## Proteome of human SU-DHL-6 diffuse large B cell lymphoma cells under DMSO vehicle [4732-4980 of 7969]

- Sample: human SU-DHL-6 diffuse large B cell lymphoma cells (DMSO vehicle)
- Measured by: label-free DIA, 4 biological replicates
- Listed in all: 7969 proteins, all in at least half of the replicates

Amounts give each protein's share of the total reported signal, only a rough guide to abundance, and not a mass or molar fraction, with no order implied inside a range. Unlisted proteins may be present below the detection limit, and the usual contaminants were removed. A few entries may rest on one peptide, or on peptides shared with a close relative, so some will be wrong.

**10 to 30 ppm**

- AGAP2
- AIDA
- ANKDD1A
- ATG2B
- BMI1/PCGF2
- BMP2K
- BRD3
- BRPF1
- BTBD2/BTBD1
- CBFA2T3
- CBX8
- CCDC93
- CD33
- CD46
- CENPM
- CENPQ
- CEP85
- CHM
- CNIH4
- COQ5
- CRELD2
- CTTN
- DDX31
- DGUOK
- DOHH
- DPM3
- ELMOD2
- ENO2
- ETFDH
- EVL
- FAR1
- FBXL12
- FBXO5
- FCHO1
- FNBP4
- FTSJ1
- GLB1
- GPR107
- GPR155
- GRAMD4
- HAUS8
- HERC2
- HMGCR
- HPS5
- HTT
- ING3
- INO80
- INTS5
- JMJD6
- KATNA1/KATNAL1
- KIF14
- LGALS8
- LMAN2L
- MFGE8
- MIPEP
- MPV17L2
- MRPS18C
- MT-CO1
- MTERF1
- MTO1
- MYO5C
- NAAA
- NSUN6
- OSBPL1A
- OTUD4
- PCBD2
- PCGF6
- PCNT
- PEX13
- PIAS4
- POLR3D
- PREX1
- PRMT3
- PTCD1
- RAB11FIP1
- RABL2A/RABL2B
- REEP4
- RFTN1
- RMND5A
- RPAIN
- SCLY
- SF3B5
- SGF29
- SLC25A35
- SLC2A3/SLC2A14
- SLC44A1
- SLC66A2
- SOAT1
- SRA1
- STARD3
- TFB1M
- THAP11
- TMEM259
- TRAPPC1
- TUSC2
- TUT7
- TXNL4B
- UBP1
- UGCG
- USP36
- VKORC1L1
- VPS72
- WAPL
- ZBTB2
- ZBTB33
- ZNF813/ZNF845
- ZYG11B

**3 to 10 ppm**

- ACOT9
- ALKBH3
- ANO10
- APEX2
- ARHGAP30
- ARMH3
- ASF1A
- BPGM
- BRCA1
- C11orf68
- CBR4
- CCNC
- CEMIP2
- CENPI
- CEP192
- CEP78
- CHCHD6
- CHIC2
- CPS1
- DCAF12
- DIPK2A
- DNASE2
- DSN1
- DUS2
- EPDR1
- ESPL1
- EXO1
- EXOC6B
- FAM50B
- FCSK
- FHL3
- FUT8
- GAN
- GCNT1
- GEN1
- GPT2
- GSTCD
- H1-2
- H2BC14
- HAUS6
- HEATR5B
- HIKESHI
- HSD17B8
- INTS2
- IPO13
- ITPRIP
- KDM3A
- KDM8
- L3MBTL2
- LDAH
- LGALS1
- LIMK2
- LRRC1
- LRRC42
- LRWD1
- LUC7L3
- MAP3K20
- MCRS1
- MCUB
- METTL15
- MEX3D/MEX3C/MEX3A/…
- MMS22L
- MNAT1
- MOSPD2
- MR1
- MRPL33
- MSTO1
- MTCL2
- NAA38
- NCKIPSD
- NCOA7
- NDUFS4
- NSD3
- NUDT4
- OBI1
- ORC4
- ORMDL2
- PALM
- PDCD2L
- PHF20
- PIP4K2A
- PLEKHG2
- POFUT1
- POGLUT1
- PPFIA1
- PRICKLE3
- PRKCA
- PTPRJ
- QSOX1
- RAB23
- RAB24
- RAD17
- RAVER2
- REEP6
- RFX7
- RNF41
- RPAP2
- RPP40
- RRM2B
- RRN3
- RUBCN
- RYBP
- SELENOF
- SETX
- SGTB
- SHC1
- SLC12A6/SLC12A4
- SLC25A25/SLC25A23
- SMG7
- SPPL2A
- SRSF11
- TAB2
- TAF12
- TAF4
- TBC1D10A
- TLK1
- TLR3
- TMEM102
- TREX1
- TRIM26
- TRIM27
- TTC33
- TUBE1
- TXNIP
- UBASH3A
- UBE2C
- UBTD2
- UPRT
- VMP1
- VPS50
- WASH6P/WASH3P/WASH2P
- WDR45B
- WDTC1
- WEE1
- YIF1B
- ZFYVE26
- ZKSCAN8
- ZMIZ2/ZMIZ1
- ZNF146
- ZNF296
- ZNF330
- ZNF445/ZNF813/ZNF845/…